USP16 Ubiquitin carboxyl-terminal hydrolase 16, Chlorocebus sabaeus

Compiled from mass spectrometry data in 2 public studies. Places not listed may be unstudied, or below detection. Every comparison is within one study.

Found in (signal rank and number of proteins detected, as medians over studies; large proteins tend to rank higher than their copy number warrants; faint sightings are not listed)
Vero E6 cells | rank 3600 of 6100 (1 study)
Vero E6 cells (Chlorocebus sabaeus with Severe acute respiratory syndrome coronavirus 2) | rank 3700 of 6100 (1 study)
COS-7 cells | rank 4800 of 7900 (1 study)